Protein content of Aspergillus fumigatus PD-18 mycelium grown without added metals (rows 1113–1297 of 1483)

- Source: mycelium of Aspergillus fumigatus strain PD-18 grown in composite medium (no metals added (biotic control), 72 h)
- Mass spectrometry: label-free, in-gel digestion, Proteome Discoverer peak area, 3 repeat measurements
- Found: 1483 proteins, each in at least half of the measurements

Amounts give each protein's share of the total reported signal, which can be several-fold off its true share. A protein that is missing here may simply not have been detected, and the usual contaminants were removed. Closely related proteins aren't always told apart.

| gene name | protein id | protein | abundance (ppm) | found in |
| --- | --- | --- | --- | --- |
| BA78_6500 | A0A084C1C4 | Aspartic type endopeptidase CtsD | 85 | 3/3 |
| AFUA_3G02600 | Q4WFD3 | Uncharacterized protein | 85 | 3/3 |
| BA78_8850 | A0A084BZ59 | Uncharacterized protein | 85 | 3/3 |
| AFUA_3G01070 | Q4WFT7 | Tyrosinase, putative | 85 | 3/3 |
| AFUA_5G08910 | Q4WUL8 | 3-methylcrotonyl-CoA carboxylase subunit alpha (MccA), putative | 84 | 3/3 |
| AFLA_018700 | B8N6A6 | Scf_1106286417496 genomic scaffold, whole genome shotgun sequence | 84 | 2/3 |
| AFUA_4G11240 | Q4WQ17 | L-aminoadipate-semialdehyde dehydrogenase | 84 | 3/3 |
| BA78_0702 | A0A084BLX4 | Uncharacterized protein | 84 | 2/3 |
| AFUA_1G03610 | Q4WK59 | Globin-sensor domain-containing protein | 84 | 2/3 |
| AFLA_127850 | B8NNH4 | Scf_1106286419476 genomic scaffold, whole genome shotgun sequence | 83 | 3/3 |
| AFUA_5G13000 | Q4WVR1 | CRAL/TRIO domain protein | 83 | 3/3 |
| AFUB_043450 | B0XZ79 | OTU-like cysteine protease, putative | 83 | 3/3 |
| AFUA_3G12510 | Q4WYC1 | Vesicular fusion ATPase, putative | 83 | 3/3 |
| AFUA_3G12100 | Q4WY80 | Trehalose synthase (Ccg-9), putative | 83 | 3/3 |
| BA78_7813 | A0A084BQX5 | Uncharacterized protein | 83 | 3/3 |
| AFUA_1G10780 | Q4WT27 | Aminomethyltransferase | 83 | 3/3 |
| AFUA_6G11620 | Q4WM07 | Formyltetrahydrofolate deformylase, putative | 82 | 3/3 |
| BA78_2890 | A0A084C0A6 | Transcription repressor TupA/RocA | 82 | 3/3 |
| mri1 | Q4WNI1 | Methylthioribose-1-phosphate isomerase | 82 | 3/3 |
| BA78_6165 | A0A084C2U0 | Betaine aldehyde dehydrogenase BadH | 82 | 2/3 |
| AFUB_041320 | B0XYL4 | Argininosuccinate lyase | 82 | 3/3 |
| AFUA_1G15860 | Q4WRL8 | Coatomer subunit delta, putative | 82 | 3/3 |
| AFUA_3G08110 | Q4WX38 | Cell wall protein, putative | 82 | 3/3 |
| AFLA_129660 | B8NNR5 | Scf_1106286419476 genomic scaffold, whole genome shotgun sequence | 82 | 3/3 |
| ATEG_06570 | Q0CIB4 | Dolichyl-diphosphooligosaccharide--protein glycosyltransferase subunit WBP1 | 81 | 3/3 |
| BA78_3243 | A0A084BNH2 | Uncharacterized protein | 81 | 2/3 |
| AFUA_6G12250 | Q4WLU8 | Succinyl-CoA:3-ketoacid-coenzyme A transferase | 81 | 3/3 |
| nmt1 | Q9UVX3 | Glycylpeptide N-tetradecanoyltransferase | 81 | 3/3 |
| AFUA_3G05970 | Q4WWI2 | Eukaryotic translation initiation factor subunit eIF2A, putative | 80 | 3/3 |
| AFUA_1G10820 | Q4WT23 | Adenylyl-sulfate kinase | 80 | 3/3 |
| AFUA_4G08660 | Q4WPB3 | Oligosaccharyltransferase subunit ribophorin II, putative | 80 | 3/3 |
| AFUA_7G04500 | Q4WGB9 | ATP phosphoribosyltransferase His1, putative | 80 | 3/3 |
| xdhA | Q4WAU7 | Probable D-xylulose reductase A | 80 | 2/3 |
| AFUB_042440 | B0XYX7 | Proteasome regulatory particle subunit (RpnE), putative | 80 | 3/3 |
| MALSY | Q7Z9N2 | Malate synthase | 79 | 3/3 |
| AFUA_3G06760 | Q4WWR1 | 60S ribosomal protein L37 | 79 | 2/3 |
| ASPNIDRAFT_210285 | G3XYJ1 | Glutathione S-transferase omega-like 2 | 79 | 3/3 |
| AFUA_6G02090 | Q4WCQ8 | ATP synthase subunit E, putative | 79 | 3/3 |
| BA78_3018 | A0A084BTP5 | 3 methyl 2 oxobutanoate dehydrogenase | 79 | 3/3 |
| AFUA_4G14085 | A4D9L8 | Cell surface protein, putative | 79 | 2/3 |
| BA78_5756 | A0A084BGT9 | Isoleucyl tRNA synthetase ,cytoplasmic | 79 | 3/3 |
| ATEG_06573 | Q0CIB1 | Methylcrotonoyl-CoA carboxylase beta chain, mitochondrial | 78 | 3/3 |
| AFUA_2G17920 | Q4WZ74 | Glycoside hydrolase family 43 protein | 78 | 3/3 |
| AO090001000327 | Q2UNK5 | Elongation factor Tu | 78 | 3/3 |
| AFUA_4G03440 | Q4W9X0 | Secreted protein | 78 | 3/3 |
| AFUA_5G01710 | Q4WE44 | Cytochrome P450 phenylacetate 2-hydroxylase, putative | 78 | 3/3 |
| BA78_6099 | A0A084BNQ4 | Uncharacterized protein | 78 | 3/3 |
| AKAW_03502 | G7XF01 | Myb-like transcription factor | 77 | 3/3 |
| AFUA_3G00960 | Q4WFU8 | DUF1993 domain-containing protein | 77 | 2/3 |
| AFUA_2G09830 | Q4X1I7 | ARF GTPase activator (Glo3), putative | 77 | 2/3 |
| AFUA_5G08640 | Q4WUJ1 | Integral membrane protein | 76 | 3/3 |
| AFUB_041760 | B0XYQ9 | Uncharacterized protein | 76 | 3/3 |
| AFUA_3G07310 | Q4WWW4 | Uncharacterized protein | 76 | 3/3 |
| BA78_6275 | A0A084BI34 | Uncharacterized protein | 76 | 2/3 |
| BA78_8159 | A0A084BUM6 | Uncharacterized protein | 76 | 2/3 |
| chiB1 | E9QRF2 | Endochitinase B1 | 76 | 3/3 |
| AfA12H2.17c | Q8NJL4 | Putative 3-oxoacyl-[acyl-carrier protein] reductase | 76 | 3/3 |
| BA78_5437 | A0A084BMR6 | Ferrochelatase | 76 | 3/3 |
| AFUB_004130 | B0XN91 | UPF0136 domain protein | 76 | 3/3 |
| BA78_8227 | A0A084C1K0 | Uncharacterized protein | 76 | 3/3 |
| BA78_4869 | A0A084BP87 | Uncharacterized protein | 75 | 2/3 |
| AFUB_088610 | B0YC20 | Arrestin-like N-terminal domain-containing protein | 75 | 3/3 |
| AFUA_3G09220 | Q4WXE3 | P450 family fatty acid hydroxylase, putative | 75 | 3/3 |
| AFUA_5G11380 | Q4WVA3 | Rho-gdp dissociation inhibitor | 74 | 3/3 |
| AFUB_000900 | B0XM47 | Oxidoreductase, short chain dehydrogenase/reductase family | 73 | 2/3 |
| AfA33H4.135c | Q6MY67 | Fibrillarin, putative | 73 | 3/3 |
| BA78_4114 | A0A084BG72 | 50S ribosomal subunit L30 | 72 | 2/3 |
| AFUA_1G06180 | Q4WJF3 | Trimethyllysine dioxygenase TmlH, putative | 72 | 3/3 |
| AFUA_2G10590 | Q4X1B1 | Disulfide isomerase, putative | 72 | 3/3 |
| AFUA_5G09910 | Q4WUW5 | Nitroreductase family protein, putative | 72 | 3/3 |
| BA78_5770 | A0A084BGV5 | Pentafunctional AROM polypeptide | 72 | 3/3 |
| BA78_4168 | A0A084BR45 | Glycine dehydrogenase | 72 | 3/3 |
| erg8 | Q4WV38 | Phosphomevalonate kinase erg8 | 71 | 3/3 |
| AFUA_4G10920 | Q4WPY6 | NADH dehydrogenase [ubiquinone] 1 alpha subcomplex subunit 1 | 71 | 2/3 |
| BA78_0788 | A0A084BDL8 | UbiE/COQ5 methyltransferase | 71 | 3/3 |
| cafA | A4UTP0 | Carbonic anhydrase | 71 | 3/3 |
| AFUB_045220 | B0Y009 | Phosphoglucomutase, putative | 71 | 3/3 |
| AFUB_076880 | B0Y8C7 | Proteasome inhibitor PI31 subunit | 70 | 3/3 |
| BA78_6494 | A0A084BKI2 | Glutamate carboxypeptidase Tre2 | 70 | 3/3 |
| AFUA_3G02970 | Q4WF96 | Aspergillopepsin, putative | 70 | 3/3 |
| AFUA_1G15720 | Q4WRN2 | Importin beta-1 subunit | 70 | 3/3 |
| AFUA_3G13390 | Q4WYK8 | Vacuolar ATP synthase subunit d, putative | 70 | 3/3 |
| BA78_2810 | A0A084BW22 | Bifunctional purine biosynthetic protein Ade1 | 70 | 3/3 |
| sar1 | Q4WJS7 | Small COPII coat GTPase sar1 | 70 | 3/3 |
| BA78_3725 | A0A084BZ63 | Ornithine decarboxylase | 70 | 3/3 |
| AFUA_1G13480 | Q4WSA2 | Ubiquinol-cytochrome C reductase complex subunit UcrQ, putative | 70 | 3/3 |
| An04g06670 | A2QJD5 | Complex: the major small nuclear ribonucleoproteins | 69 | 3/3 |
| BA78_0277 | A0A084BEI3 | Nuclear pore complex subunit | 69 | 2/3 |
| AFUB_038790 | B0XXW4 | Vacuolar protein sorting-associated protein 35 | 69 | 3/3 |
| AFUA_1G05620 | Q4WJK9 | Phenylalanyl-tRNA synthetase, beta subunit | 69 | 3/3 |
| AFUB_001790 | B0XM02 | Alpha,alpha-trehalose-phosphate synthase subunit TPS1, putative | 69 | 3/3 |
| AFUB_092800 | B0YBH2 | Class V chitinase, putative | 68 | 3/3 |
| AFUB_043610 | B0XZ95 | Protein-L-isoaspartate O-methyltransferase | 68 | 2/3 |
| AFUB_024590 | B0XRR7 | Acetyl-CoA carboxylase | 68 | 3/3 |
| AFUB_027260 | B0XSI0 | Nucleolar GTP-binding protein 1 | 68 | 2/3 |
| AFUB_077720 | B0Y8L1 | Glycoside hydrolase 131 catalytic N-terminal domain-containing protein | 68 | 3/3 |
| ACLA_034210 | A1CJ94 | Translation initiation factor SUI1, putative | 68 | 3/3 |
| AFUA_1G08950 | Q4WTK8 | DUF431 domain protein | 68 | 2/3 |
| AFUB_020560 | B0XUM5 | Calcium/calmodulin-dependent protein kinase, putative | 68 | 3/3 |
| AFUA_5G08810 | Q4WUK8 | Epoxide hydrolase, putative | 68 | 2/3 |
| AFUB_092180 | B0YBB1 | Isochorismatase family hydrolase, putative | 67 | 3/3 |
| BA78_6606 | A0A084BIG3 | Translation release factor eRF3 | 67 | 3/3 |
| BA78_0782 | A0A084BDC8 | Nucleoside diphosphate sugar epimerase | 67 | 3/3 |
| EURHEDRAFT_468867 | A0A017SSH1 | Peptide chain release factor eRF/aRF, subunit 1 | 67 | 2/3 |
| BA78_5424 | A0A084C2J2 | Ubiquitin carboxyl-terminal hydrolase | 67 | 3/3 |
| AFUB_024880 | B0XRU6 | Eukaryotic translation initiation factor 5, putative | 67 | 3/3 |
| BA78_7094 | A0A084BJS9 | Transcription factor ThiJ/PfpI | 67 | 2/3 |
| AFUA_1G14940 | Q4WRV7 | Protein translocation complex componenet (Npl1), putative | 67 | 3/3 |
| AFUA_2G10855 | A4D9A6 | Phosphoribosylglycinamide formyltransferase, putative | 66 | 3/3 |
| AFUA_6G09315 | A4D9P2 | Uncharacterized protein | 66 | 2/3 |
| AFUB_082920 | B0YA06 | PWWP domain protein | 66 | 2/3 |
| AFUA_4G02830 | Q4WA32 | Aldehyde dehydrogenase, putative | 66 | 2/3 |
| ATEG_04064 | Q0CQH0 | Vacuolar ATP synthase subunit d | 66 | 3/3 |
| AFUA_1G15780 | Q4WRM6 | 3-isopropylmalate dehydrogenase | 66 | 2/3 |
| AFUA_5G03350 | Q4WEK7 | Glutamine dependent NAD+ synthetase, putative | 66 | 2/3 |
| AFUA_2G12450 | Q4X0S6 | Hydroxymethylglutaryl-CoA lyase | 65 | 3/3 |
| AFUA_7G05400 | Q4WGL0 | Uncharacterized protein | 65 | 3/3 |
| BA78_5632 | A0A084BMK4 | Uncharacterized protein | 65 | 3/3 |
| ACLA_068210 | A1C5X3 | Hepatocellular carcinoma-associated antigen 59-domain-containing protein | 65 | 2/3 |
| AFUA_4G05860 | Q4WNI4 | NADH-ubiquinone oxidoreductase subunit B, putative | 65 | 3/3 |
| CLU1 | A0A084BYE7 | Clustered mitochondria protein homolog | 65 | 3/3 |
| nhp6 | Q4WY33 | Non-histone chromosomal protein 6 | 65 | 2/3 |
| AFUA_1G05820 | Q4WJI8 | NADH dehydrogenase [ubiquinone] iron-sulfur protein 5 | 65 | 3/3 |
| BA78_7298 | A0A084BEW6 |  | 64 | 2/3 |
| AFUA_4G10280 | Q4WPS4 | Phosphotransmitter protein Ypd1, putative | 64 | 3/3 |
| AFUA_4G13410 | Q4WQN2 | 37S ribosomal protein Rsm24, putative | 64 | 3/3 |
| AFUA_7G04070 | Q4WG78 | Phospho-2-dehydro-3-deoxyheptonate aldolase | 64 | 3/3 |
| adi1 | Q4WDE1 | Acireductone dioxygenase | 64 | 3/3 |
| AFUA_2G01710 | Q4WII7 | GPI anchored protein, putative | 64 | 3/3 |
| AO090020000216 | Q2U4T0 | Aldehyde dehydrogenase | 64 | 2/3 |
| BA78_5710 | A0A084BX72 | Beta glucosidase M | 64 | 3/3 |
| BA78_0601 | A0A084BPB3 | Aldehyde dehydrogenase | 64 | 3/3 |
| AFUB_074470 | B0Y7N9 | Cell wall glucanase, putative | 64 | 2/3 |
| AFUA_8G02530 | Q4WBJ7 | Carboxylic ester hydrolase | 63 | 3/3 |
| CNXG | Q4WAK0 | Molybdopterin synthase sulfur carrier subunit | 63 | 3/3 |
| EURHEDRAFT_412129 | A0A017SG99 | Mago nashi domain protein | 63 | 3/3 |
| AFUB_035240 | B0Y097 | Phosphatidylserine decarboxylase Psd2, putative | 63 | 2/3 |
| AFUA_8G05140 | Q4WCA3 | Oxidoreductin | 62 | 3/3 |
| AFUA_1G09660 | Q4WTD7 | Mitochondrial 2-oxodicarboxylate carrier protein, putative | 62 | 2/3 |
| Ao3042_04683 | I8TX58 | Isoleucyl-tRNA synthetase | 62 | 3/3 |
| AFUA_5G09510 | Q4WUS6 | AMP-dependent synthetase/ligase domain-containing protein | 62 | 3/3 |
| BA78_5640 | A0A084BMM5 | Proteasome regulatory particle subunit RpnL | 61 | 3/3 |
| BA78_3666 | A0A084BPR9 | Fatty acid activator Faa4 | 61 | 2/3 |
| ATEG_05660 | Q0CKX4 | Transcriptional repressor rco-1 | 61 | 3/3 |
| AFUA_5G08130 | Q4WUE1 | Protein transport protein Sec61 alpha subunit, putative | 60 | 3/3 |
| BA78_6785 | A0A084BDZ8 | Uncharacterized protein | 60 | 3/3 |
| AFUA_2G10100 | Q9UUZ6 | Large ribosomal subunit protein P2 | 60 | 2/3 |
| ACLA_080540 | A1CST3 | Acetyl-CoA carboxylase | 60 | 3/3 |
| BA78_5468 | A0A084BY98 | Pheromone maturation dipeptidyl aminopeptidase DapB | 59 | 2/3 |
| AFUA_2G16830 | Q4WZI3 | Endonuclease/exonuclease/phosphatase family protein | 59 | 2/3 |
| AFUA_3G05650 | Q4WWF5 | Alpha,alpha-trehalose-phosphate synthase subunit Tps2, putative | 59 | 3/3 |
| AFUA_7G08450 | Q4WH59 | Ornithine decarboxylase, putative | 59 | 3/3 |
| AFUA_4G13760 | A4D9M2 | Uncharacterized protein | 59 | 3/3 |
| pob3 | Q4WGK6 | FACT complex subunit pob3 | 58 | 3/3 |
| AFUA_2G10280 | Q4X1E2 | Ketoreductase | 58 | 3/3 |
| AFUA_5G02080 | Q4WE81 | NADH-ubiquinone oxidoreductase | 58 | 2/3 |
| AFUA_1G10110 | Q4WT93 | TIM-barrel enzyme family protein | 58 | 2/3 |
| EURHEDRAFT_407558 | A0A017SRK9 | Autophagy-related protein | 58 | 3/3 |
| AFUA_7G02570 | Q4WAU9 | NIMA-interacting protein TinC | 58 | 3/3 |
| AFUA_5G07020 | Q4WU32 | Ribosome biogenesis ABC transporter Arb1, putative | 58 | 2/3 |
| BA78_2349 | A0A084BE91 | Xanthine dehydrogenase HxA | 58 | 3/3 |
| BA78_0917 | A0A084BEV2 | Zinc metalloprotease | 57 | 2/3 |
| BA78_2504 | A0A084BKA8 | Phytanoyl CoA dioxygenase | 57 | 3/3 |
| BA78_1969 | A0A084BK03 | Cell cycle control protein Cwf8 | 57 | 2/3 |
| get3 | Q2UKT0 | ATPase get3 | 57 | 3/3 |
| AFUA_1G05040 | Q4WJR7 | Protein mitochondrial targeting protein (Mas1), putative | 57 | 3/3 |
| tif32 | Q4WJQ1 | Eukaryotic translation initiation factor 3 subunit A | 57 | 2/3 |
| BA78_0326 | A0A084BEJ2 | Ribosome biogenesis protein Rrb1 | 57 | 3/3 |
| BA78_6638 | A0A084BID2 | Uncharacterized protein | 57 | 3/3 |
| BA78_7177 | A0A084C1I3 | Uncharacterized protein | 57 | 3/3 |
| AFUA_4G06950 | Q4WNU1 | Integral ER membrane protein Scs2, putative | 56 | 2/3 |
| BA78_3333 | A0A084C2G9 | Oxidoreductase short chain dehydrogenase/reductase | 56 | 3/3 |
| AFUB_035520 | B0Y0C5 | Siderochrome-iron transporter, putative | 55 | 3/3 |
| AFUA_3G10740 | Q4WXU6 | RAB GTPase Vps21/Ypt51, putative | 55 | 2/3 |
| BA78_1861 | A0A084BGF2 | Phosphoserine phosphatase | 55 | 2/3 |
| BA78_4547 | A0A084BFP3 | Phosphoserine phosphatase | 55 | 3/3 |
| BA78_3851 | A0A084BIJ3 | Glycyl tRNA synthetase | 54 | 2/3 |
| EURHEDRAFT_485268 | A0A017S5R3 | V-type proton ATPase subunit a | 54 | 2/3 |
| AFUA_8G05600 | Q4WC61 | Uncharacterized protein | 54 | 3/3 |
| BA78_2691 | A0A084BSR1 | Uncharacterized protein | 53 | 3/3 |
| BA78_3692 | A0A084BPT4 | Mandelate racemase/muconate lactonizing enzyme | 53 | 2/3 |
| AFUA_3G10750 | Q4WXU7 | Probable acetate kinase | 53 | 3/3 |
| AFUA_1G00420 | Q4WL26 | Carboxypeptidase | 53 | 2/3 |
| AFUA_1G09010 | Q4WTK2 | Methionyl-tRNA synthetase | 53 | 2/3 |
| ppoA | B0Y6R2 | Psi-producing oxygenase A | 53 | 3/3 |